Mus musculus Calcium/calmodulin-dependent protein kinase type 1G (Camk1g)

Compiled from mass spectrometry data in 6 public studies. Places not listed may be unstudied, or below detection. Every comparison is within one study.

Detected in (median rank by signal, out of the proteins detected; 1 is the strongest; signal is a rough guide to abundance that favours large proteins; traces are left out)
  prefrontal cortex; #4100 of 6200 (1 study)
  cerebral cortex; #4600 of 7000 (1 study)
  cortical neurons; #5100 of 8600 (1 study)
  brain; #6300 of 9400 (1 study)

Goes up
  4 weeks vs 1 week of age — brain of C57BL/6J mice — 1.7× (n=9)

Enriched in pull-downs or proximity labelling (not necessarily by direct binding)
  PSD95 intrabody-TurboID vs control TurboID, wild-type mice, 6 months — biotinylated proteins captured from hippocampal CA1 pyramidal neurons of mice — quantified only in WT 6m PSD95 (n=4)